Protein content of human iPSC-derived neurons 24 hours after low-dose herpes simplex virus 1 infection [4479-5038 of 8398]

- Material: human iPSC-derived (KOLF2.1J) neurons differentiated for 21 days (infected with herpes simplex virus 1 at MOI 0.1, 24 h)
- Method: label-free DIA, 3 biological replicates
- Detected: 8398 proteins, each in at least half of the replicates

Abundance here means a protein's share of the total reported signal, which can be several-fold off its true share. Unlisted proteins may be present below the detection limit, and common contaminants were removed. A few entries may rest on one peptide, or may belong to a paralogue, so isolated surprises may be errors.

SLC35B1: 15 ppm; CHRNB2: 15 ppm; CDK7: 15 ppm; EXOSC1: 15 ppm; ST8SIA3: 15 ppm; CACNG4: 15 ppm; TDP1: 15 ppm; ENPP4: 15 ppm; DPP6: 15 ppm.
USP34: 15 ppm; NSUN5: 15 ppm; RBM45: 15 ppm; ALDH16A1: 15 ppm; CDC40: 15 ppm; SYNRG: 15 ppm; ARFIP1: 15 ppm; ADCY8: 15 ppm; ATG13: 15 ppm.
ADCY9: 15 ppm; SERAC1: 15 ppm; ADAM22: 15 ppm; RAB3IP: 15 ppm; UBE2J1: 15 ppm; SMC6: 15 ppm; NUFIP2: 15 ppm; ISCA1: 15 ppm; IRAK1: 15 ppm.
PMM1: 15 ppm; COQ8A: 15 ppm; SLC25A40: 15 ppm; INTS9: 15 ppm; ABL1/ABL2: 15 ppm; HOMER3: 14 ppm; BTN2A1: 14 ppm; GDAP2: 14 ppm; SLC30A1: 14 ppm.
COG4: 14 ppm; LEMD3: 14 ppm; GNPDA2: 14 ppm; RAPGEF5: 14 ppm; YY2/YY1: 14 ppm; GCSH: 14 ppm; EDEM3: 14 ppm; KIAA1549: 14 ppm; DIDO1: 14 ppm.
MCF2L: 14 ppm; NIPA1: 14 ppm; ZDHHC4: 14 ppm; SYNM: 14 ppm; GUCY1A2: 14 ppm; KCTD7: 14 ppm; NEK7: 14 ppm; AACS: 14 ppm; UBR2: 14 ppm.
NPRL3: 14 ppm; ODR4: 14 ppm; ATAD3B: 14 ppm; CPXM1: 14 ppm; THEM4: 14 ppm; THAP4: 14 ppm; SNX11: 14 ppm; DYNLT3: 14 ppm; SLIT2: 14 ppm.
SIRT6: 14 ppm; SAMD4B: 14 ppm; MIEF1: 14 ppm; DHX40: 14 ppm; PURB: 14 ppm; CHD1: 14 ppm; MTIF3: 14 ppm; PRR3: 14 ppm; NCOA7: 14 ppm.
SMDT1: 14 ppm; AKAP1: 14 ppm; TMEM127: 14 ppm; SLC22A23: 14 ppm; RSPRY1: 14 ppm; ARHGAP33: 14 ppm; COX18: 14 ppm; EBNA1BP2: 14 ppm; CAST: 14 ppm.
NME6: 14 ppm; PPIP5K1: 14 ppm; NAA30: 14 ppm; RB1: 14 ppm; FLYWCH1/FLYWCH2: 14 ppm; FAM50A: 14 ppm; RCHY1: 14 ppm; PXK: 14 ppm; SMPD1: 14 ppm.
ATP7A: 14 ppm; PSMG3: 14 ppm; SH2D3C: 14 ppm; DYNC2H1: 14 ppm; ANO10: 14 ppm; FAM210B: 14 ppm; UTP6: 14 ppm; KDM5C: 14 ppm; ALG8: 14 ppm.
CDC27: 14 ppm; TMEM184C: 14 ppm; MMAA: 14 ppm; RPP38: 14 ppm; CAMK1: 14 ppm; MAGT1: 14 ppm; NTRK1: 14 ppm; ZDHHC5: 14 ppm; LDB3: 14 ppm.
JAKMIP2: 14 ppm; RALGPS2: 14 ppm; SMCR8: 14 ppm; CEP170B: 14 ppm; GLCCI1: 14 ppm; CYBC1: 14 ppm; ZNF428: 14 ppm; GTF2H3: 14 ppm; CYB5R4: 14 ppm.
GDE1: 14 ppm; TRMT11: 14 ppm; LRRC14: 14 ppm; SSU72: 14 ppm; VAMP2: 14 ppm; CBLN1: 14 ppm; CLCC1: 14 ppm; MAD2L2: 14 ppm; IDS: 14 ppm.
ZCCHC17: 14 ppm; HAT1: 14 ppm; UL45 from Human herpesvirus 1: 14 ppm; P4HA1: 14 ppm; UGCG: 14 ppm; NUP153: 14 ppm; FTL: 14 ppm; ANKIB1: 14 ppm; AKAP10: 14 ppm.
KCTD21/KCTD1: 14 ppm; TTI1: 14 ppm; LIMK2: 14 ppm; ATP13A2: 14 ppm; RBM34: 14 ppm; LAMTOR1: 14 ppm; UBR5: 14 ppm; SNX29: 14 ppm; PELI2: 14 ppm.
PEX16: 14 ppm; FBXW2: 14 ppm; CASP9: 14 ppm; SLC37A3: 14 ppm; DPAGT1: 14 ppm; GPRIN3: 14 ppm; LYST: 14 ppm; WDR45B: 14 ppm; GDPGP1: 14 ppm.
ERCC4: 14 ppm; GNB1L: 14 ppm; UL14 from Human herpesvirus 1: 14 ppm; FBXW9: 14 ppm; PALM: 14 ppm; PALD1: 14 ppm; GNPNAT1: 14 ppm; NACC1: 14 ppm; INTS2: 14 ppm.
DMAP1: 14 ppm; ATXN2: 14 ppm; USP13: 14 ppm; NFU1: 14 ppm; OS9: 14 ppm; SH3KBP1: 14 ppm; RNF157/MGRN1: 14 ppm; RASA3: 14 ppm; CBX8: 14 ppm.
MAN1B1: 14 ppm; EIF2AK4: 14 ppm; OSBPL10: 14 ppm; MTCL2: 14 ppm; KCNAB2: 14 ppm; EXOSC7: 14 ppm; VTI1B: 14 ppm; HS6ST1/HS6ST3: 14 ppm; YJU2: 14 ppm.
HEATR6: 14 ppm; MORF4L1: 14 ppm; SLC6A8: 14 ppm; CPEB2: 14 ppm; SUGP1: 14 ppm; TBPL2/TBP: 14 ppm; TEX2: 14 ppm; SREK1: 14 ppm; INTS6: 14 ppm.
MED16: 14 ppm; ARSF: 14 ppm; PIK3C2A: 14 ppm; MEN1: 13 ppm; TBK1: 13 ppm; PTPRT: 13 ppm; RAB24: 13 ppm; AKTIP: 13 ppm; PPWD1: 13 ppm.
CNNM3: 13 ppm; WASHC2A/WASHC2C: 13 ppm; FLVCR1: 13 ppm; EFNB2: 13 ppm; SMC4: 13 ppm; RASSF2: 13 ppm; PARG: 13 ppm; MED1: 13 ppm; APAF1: 13 ppm.
TRPC4/TRPC5: 13 ppm; PCDH10: 13 ppm; TMEM9: 13 ppm; DOHH: 13 ppm; NDUFAF1: 13 ppm; HSP90AA4P: 13 ppm; RCOR3: 13 ppm; MAN2B1: 13 ppm; UL32 from Human herpesvirus 1: 13 ppm.
ATG101: 13 ppm; INTS7: 13 ppm; OSCP1: 13 ppm; AAR2: 13 ppm; BRK1: 13 ppm; PTRH2: 13 ppm; DHRS11: 13 ppm; ICA1L: 13 ppm; NUDT1: 13 ppm.
STS: 13 ppm; MPHOSPH8: 13 ppm; AGAP2: 13 ppm; ANAPC5: 13 ppm; MRPL57: 13 ppm; TMEM223: 13 ppm; SEZ6L: 13 ppm; SAXO2: 13 ppm; RASAL2: 13 ppm.
TAPT1: 13 ppm; FKBP15: 13 ppm; POFUT2: 13 ppm; ZNF689: 13 ppm; ABHD17C: 13 ppm; CHRNA4: 13 ppm; MMTAG2: 13 ppm; GPT2: 13 ppm; ANKRD13B/ANKRD13D: 13 ppm.
RBM28: 13 ppm; VPS37C: 13 ppm; EPHB1: 13 ppm; COMMD7: 13 ppm; FGF2: 13 ppm; WNK1: 13 ppm; SIN3B: 13 ppm; TBC1D5: 13 ppm; ZNF618: 13 ppm.
FCF1: 13 ppm; NDC1: 13 ppm; LIG4: 13 ppm; CLCN5: 13 ppm; LIG1: 13 ppm; UBE3C: 13 ppm; DVL2/DVL3: 13 ppm; MYO9A: 13 ppm; SLC33A1: 13 ppm.
OGFOD1: 13 ppm; SFSWAP: 13 ppm; HDAC4: 13 ppm; RGL2: 13 ppm; MIA3: 13 ppm; MRPL35: 13 ppm; SEL1L: 13 ppm; RAB32: 13 ppm; FZD3: 13 ppm.
KCND2: 13 ppm; FAR1: 13 ppm; CPNE7: 13 ppm; YEATS4: 13 ppm; IVNS1ABP: 13 ppm; SNAP47: 13 ppm; GPKOW: 13 ppm; HS3ST2: 13 ppm; FNBP4: 13 ppm.
MSRB2: 13 ppm; RALGAPA2: 13 ppm; ASTN2: 13 ppm; YBEY: 13 ppm; ZMYM4: 13 ppm; SBNO1: 13 ppm; DNAJC5: 13 ppm; POLR2G: 13 ppm; PURG: 13 ppm.
PTP4A3: 13 ppm; CHTOP: 13 ppm; ZPR1: 13 ppm; APLP1: 13 ppm; BMPR2: 13 ppm; ADCY6: 13 ppm; TTC39C: 13 ppm; PCIF1: 13 ppm; WWP1/WWP2: 13 ppm.
SFXN2: 13 ppm; PAM16: 13 ppm; HSD17B8: 13 ppm; INTS8: 13 ppm; AHDC1: 13 ppm; CHL1: 13 ppm; KEAP1: 13 ppm; BRINP3: 13 ppm; DDX3Y: 13 ppm.
PPP1R14B: 13 ppm; ZNF136/ZNF433/ZNF778/…: 13 ppm; PBX2/PBX3/PBX1: 13 ppm; FBXO42: 13 ppm; SPPL2B: 13 ppm; NAV3: 13 ppm; FIG4: 13 ppm; GPR155: 13 ppm; PCDH7: 13 ppm.
GLRX5: 13 ppm; ABCC4: 13 ppm; PLS3: 13 ppm; BRAT1: 13 ppm; TTC19: 13 ppm; RBM27: 13 ppm; MRM3: 13 ppm; MAD1L1: 13 ppm; GRAMD4: 13 ppm.
ORC4: 13 ppm; TRPT1: 13 ppm; PLEKHJ1: 13 ppm; ARHGAP18: 13 ppm; RPS6KA5/RPS6KA4: 13 ppm; GNG12: 13 ppm; CWC22: 13 ppm; ADAM23: 13 ppm; WDR55: 13 ppm.
RCE1: 13 ppm; FN1: 13 ppm; SCAF1: 13 ppm; TIMM17B: 13 ppm; AADAT: 13 ppm; NEFH: 13 ppm; EXTL3: 13 ppm; SMG5: 13 ppm; BMERB1: 13 ppm.
RBM42: 13 ppm; ALG6: 13 ppm; NSD3: 13 ppm; CREBBP: 13 ppm; CTTNBP2: 13 ppm; PXYLP1: 13 ppm; PFDN4: 13 ppm; TMEM259: 13 ppm; NME7: 13 ppm.
CDH13: 13 ppm; PORCN: 13 ppm; AK5: 13 ppm; NFYC: 12 ppm; CDK17: 12 ppm; SMIM20: 12 ppm; DGAT1: 12 ppm; gL from Human herpesvirus 1: 12 ppm; RNF40: 12 ppm.
SURF6: 12 ppm; NBN: 12 ppm; PRPF40B: 12 ppm; LRBA: 12 ppm; BAG2: 12 ppm; DCP1B: 12 ppm; AFG2B: 12 ppm; EXOC6: 12 ppm; ADAM9: 12 ppm.
MRTFA: 12 ppm; AMIGO1: 12 ppm; MRPL53: 12 ppm; BTBD8: 12 ppm; MED27: 12 ppm; APOE: 12 ppm; INTS4: 12 ppm; RARS2: 12 ppm; HSD17B11: 12 ppm.
F8A1: 12 ppm; CIAO3: 12 ppm; MLH1: 12 ppm; ACADS: 12 ppm; EHMT2: 12 ppm; DOC2B: 12 ppm; PHETA1: 12 ppm; MAP4K3: 12 ppm; CNOT2: 12 ppm.
DLG1: 12 ppm; FAM110B: 12 ppm; CDYL2: 12 ppm; PRSS35: 12 ppm; SLC35E2B: 12 ppm; MTARC1: 12 ppm; C17orf75: 12 ppm; RBKS: 12 ppm; IFT25: 12 ppm.
GCAT: 12 ppm; GOLGB1: 12 ppm; FAR2: 12 ppm; ZNF512B: 12 ppm; CYTH1: 12 ppm; PYM1: 12 ppm; AMN1: 12 ppm; TRIOBP: 12 ppm; FGD1: 12 ppm.
TSPAN18: 12 ppm; SMARCAL1: 12 ppm; BTF3: 12 ppm; GRIK2: 12 ppm; TJP2: 12 ppm; CNNM4: 12 ppm; NSG1: 12 ppm; ZNF598: 12 ppm; ULK1: 12 ppm.
MON1A: 12 ppm; DNAJC17: 12 ppm; THBS1: 12 ppm; SCN9A: 12 ppm; OLFM2: 12 ppm; MLF2: 12 ppm; FAM118B: 12 ppm; TSEN34: 12 ppm; TTC27: 12 ppm.
PUM2: 12 ppm; DAG1: 12 ppm; COQ9: 12 ppm; NDUFAF6: 12 ppm; TRAM1: 12 ppm; DIMT1: 12 ppm; CPB1/CPA1: 12 ppm; FCHSD1: 12 ppm; SLC30A7: 12 ppm.
ERCC3: 12 ppm; RRP8: 12 ppm; NAV2: 12 ppm; EP400: 12 ppm; RNF41: 12 ppm; SLC16A2: 12 ppm; ABTB3: 12 ppm; ATM: 12 ppm; ACACB: 12 ppm.
TBC1D23: 12 ppm; WARS2: 12 ppm; SCPEP1: 12 ppm; TGFBR1: 12 ppm; PREX1: 12 ppm; RBAK/ZNF22/ZNF605/…: 12 ppm; NTRK3/NTRK2: 12 ppm; POLR3A: 12 ppm; EPM2A: 12 ppm.
POMT1: 12 ppm; RABEP2: 12 ppm; DHPS: 12 ppm; ATG16L1: 12 ppm; EHMT1: 12 ppm; GLE1: 12 ppm; PTPRE: 12 ppm; IRF2BP1: 12 ppm; UBAC1: 12 ppm.
PHF23: 12 ppm; METTL1: 12 ppm; KDM1B: 12 ppm; ACAP2: 12 ppm; C1orf198: 12 ppm; ATP4A: 12 ppm; TK2: 12 ppm; JAM3: 12 ppm; PLEKHH3: 12 ppm.
KLHL26: 12 ppm; GLRX: 12 ppm; THG1L: 12 ppm; GAREM2: 12 ppm; C6orf136: 12 ppm; CPS1: 12 ppm; MTX3: 12 ppm; NFXL1: 12 ppm; SMG6: 12 ppm.
WFS1: 12 ppm; PDE4D: 12 ppm; FAM120C: 12 ppm; NCBP2AS2: 12 ppm; RIMS4: 12 ppm; DPH1: 12 ppm; RRAS: 12 ppm; METTL21A: 12 ppm; MPG: 12 ppm.
ATRN: 12 ppm; MED18: 12 ppm; NLE1: 12 ppm; NDUFAF5: 12 ppm; UQCRB: 12 ppm; PON2: 12 ppm; LARP6: 12 ppm; ZNRF1: 12 ppm; TXLNG: 12 ppm.
BCHE: 12 ppm; PRMT8: 12 ppm; DOLK: 12 ppm; INTS15: 12 ppm; GIT2: 12 ppm; DNAJB2: 12 ppm; TADA2B: 12 ppm; GPX3: 12 ppm; SNPH: 12 ppm.
SPRY4: 12 ppm; HIF1AN: 12 ppm; LIPE: 12 ppm; MAPK11: 12 ppm; INPP5K: 12 ppm; GDNF: 12 ppm; MTPAP: 12 ppm; GOLGA8B/GOLGA8A: 12 ppm; PTPMT1: 12 ppm.
MBD1: 12 ppm; TTBK2: 12 ppm; ZDHHC3: 12 ppm; ARHGAP23: 12 ppm; DNAJB12: 12 ppm; SLC25A53: 12 ppm; GRID1: 12 ppm; SGPP1: 12 ppm; RGS17: 12 ppm.
SLC4A1AP: 12 ppm; TRAPPC13: 12 ppm; PARN: 12 ppm; HPS6: 12 ppm; WRAP53: 12 ppm; DECR1: 12 ppm; URB2: 12 ppm; LDLR: 12 ppm; ABLIM3: 12 ppm.
FASTKD1: 12 ppm; P3H1: 12 ppm; ZMYND11: 12 ppm; RBMS1: 11 ppm; EXT1: 11 ppm; SESN2/SESN3: 11 ppm; DPH2: 11 ppm; UBE2H: 11 ppm; PCDHA6/PCDHA8: 11 ppm.
FHIP1B: 11 ppm; GRIA3: 11 ppm; RBM19: 11 ppm; SLC36A1: 11 ppm; TTC9B: 11 ppm; DPP10: 11 ppm; SENP8: 11 ppm; KRTCAP2: 11 ppm; CDH10: 11 ppm.
UNC45A: 11 ppm; TRIM27: 11 ppm; CLTB: 11 ppm; TRMT2A: 11 ppm; SH3PXD2A: 11 ppm; ETFRF1: 11 ppm; FANCI: 11 ppm; RAB13: 11 ppm; ECEL1: 11 ppm.
ASAP2: 11 ppm; HECA: 11 ppm.